Rap2b Ras-related protein Rap-2b in Rattus norvegicus [P61227]

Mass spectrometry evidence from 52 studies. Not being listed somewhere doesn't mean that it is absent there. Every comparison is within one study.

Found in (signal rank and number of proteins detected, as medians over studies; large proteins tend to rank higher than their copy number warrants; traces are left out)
- lateral septum [no. 420 of 3800 (1 study)]
- cerebral cortex [no. 440 of 3900 (1 study)]
- blood [no. 340 of 1400 (1 study)]
- NR8383 cells [no. 760 of 6000 (1 study)]
- hippocampus [no. 700 of 4600 (8 studies, middle half 600 to 900)]
- frontal cortex [no. 820 of 5800 (2 studies)]
- nucleus accumbens [no. 870 of 5900 (2 studies, 550 to 1200)]
- spinal cord [no. 870 of 4900 (3 studies, 600 to 3300)]
- neocortex [no. 730 of 3300 (1 study)]
- biotube graft [no. 580 of 1600 (1 study)]
- lung [no. 1100 of 5100 (3 studies, 960 to 2100)]
- medial prefrontal cortex [no. 1100 of 4500 (1 study)]
- cortical neurons [no. 990 of 3300 (2 studies, 600 to 1400)]
- medial amygdala [no. 1200 of 4500 (1 study)]
- brain [no. 1100 of 3300 (7 studies, 330 to 2200)]
- spleen [no. 980 of 2600 (1 study)]
- atrial cardiomyocytes [no. 1500 of 4400 (1 study)]
- oligodendrocyte precursor cells [no. 1700 of 3400 (1 study)]
- kidney [no. 2100 of 5100 (4 studies, 1700 to 3400)]
- testis [no. 1600 of 2900 (3 studies, 1400 to 3600)]
- heart left ventricle [no. 2000 of 3600 (2 studies, 1900 to 2100)]
- INS-1 832/13 cells [no. 1900 of 3200 (1 study)]
- submandibular gland [no. 2300 of 4700 (1 study)]
- bone marrow mesenchymal stromal cells [no. 3100 of 7300 (1 study)]
- cerebellar white matter [no. 2700 of 4900 (1 study)]
- heart [no. 2900 of 4500 (2 studies, 2700 to 3000)]
- INS-1E cells [no. 4300 of 10000 (1 study)]
- neurointermediate lobe of pituitary [no. 3700 of 6800 (1 study)]
- right atrium [no. 3800 of 5700 (1 study)]

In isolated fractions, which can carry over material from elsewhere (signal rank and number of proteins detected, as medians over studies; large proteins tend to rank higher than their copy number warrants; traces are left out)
- frontal cortex, synaptosomes [no. 560 of 6700 (1 study)]
- hippocampus, synaptoneurosomes [no. 490 of 3800 (1 study)]
- brain, synaptic vesicles [no. 390 of 2300 (2 studies, 250 to 530)]
- striatum, membranes [no. 470 of 2400 (1 study)]
- prefrontal cortex, synaptosomes [no. 520 of 1800 (1 study)]
- INS-1E cells, nucleus [no. 2100 of 9300 (1 study)]
- INS-1E cells, membranes [no. 2700 of 9300 (1 study)]

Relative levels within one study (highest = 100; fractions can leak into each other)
- brain 100, lung 17, spleen 15, testis 10, down to liver 4
- lung 100, testis 45, kidney 29, skeletal muscle 22
- angiotumoroids 100, microvascular fragment spheroids 75, tumor cell spheroids 27
- fractions of INS-1E cells: nucleus 100, membranes 61, whole 31

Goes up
- angiotumoroids of primary rat breast tumor cells co-cultured with adipose-derived microvascular fragments in low-attachment culture vs spheroids of primary rat breast tumor cells grown in low-attachment culture | angiotumoroid (tumor cells plus microvascular fragments) vs tumor cell spheroid | 3.6x (n=4)
- rat primary oligodendrocyte precursor cells differentiated into oligodendrocytes in culture for 72 h after siRNA electroporation | Fbxw7 siRNA knockdown vs non-targeting control siRNA | 1.3x (n=5)

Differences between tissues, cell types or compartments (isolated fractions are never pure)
- Rattus norvegicus brain | synaptic vesicle fraction vs synaptosome fraction | 2.9x higher (n=3)
- Rattus norvegicus INS-1E cells | membrane fraction vs total lysate | 1.6x higher (n=3)
- Rattus norvegicus INS-1E cells | nucleus vs total lysate | 3.1x higher (n=3)
- Rattus norvegicus | kidney vs lung | 3.3x lower (n=8, technical repeats)
- Rattus norvegicus | liver vs brain | 29x lower (n=8, technical repeats)
- Rattus norvegicus | lung vs kidney | 3.1x higher (n=4)